== Zinc finger protein 467 (Znf467) in Mus musculus ==

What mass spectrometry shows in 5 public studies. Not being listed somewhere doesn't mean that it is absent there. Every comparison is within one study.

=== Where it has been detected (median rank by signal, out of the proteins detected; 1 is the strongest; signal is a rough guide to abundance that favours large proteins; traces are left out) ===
* microglia [rank 4700 of 7000 (1 study)]
* mast cells [rank 4600 of 6600 (1 study)]
* IMG microglial cells [rank 5100 of 7300 (1 study)]

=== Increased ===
* epiblast-like cells differentiated for 48 h from mouse J1 embryonic stem cells vs naive mouse J1 embryonic stem cells cultured in 2i/LIF | epiblast-like cells (48 h differentiation) vs naive embryonic stem cells, both wild type | 3.3x (n=3)

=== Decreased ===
* cultured primary mouse mast cells | IgE and IL-33 vs untreated | 2.3x (n=4)
* cultured primary mouse mast cells | IL-4 and IL-33 vs untreated | 2.4x (n=4)
* cultured primary mouse mast cells | IgE, IL-4 and IL-33 vs untreated | 3.5x (n=4)

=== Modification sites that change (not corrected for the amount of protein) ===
* S344 phosphorylation (Q8JZL0): mouse 3T3-L1 adipocytes differentiated in culture | dexamethasone vs untreated, both unstimulated | 9.6x lower (n=4)
* S348 phosphorylation (Q8JZL0): mouse 3T3-L1 adipocytes differentiated in culture | dexamethasone vs untreated, both insulin-stimulated | 4x lower (n=4)
* S348 phosphorylation (Q8JZL0): mouse 3T3-L1 adipocytes differentiated in culture | dexamethasone vs untreated, both unstimulated | 2.7x lower (n=4)
* T346 phosphorylation (Q8JZL0): mouse 3T3-L1 adipocytes differentiated in culture | dexamethasone vs untreated, both insulin-stimulated | 4.4x lower (n=4)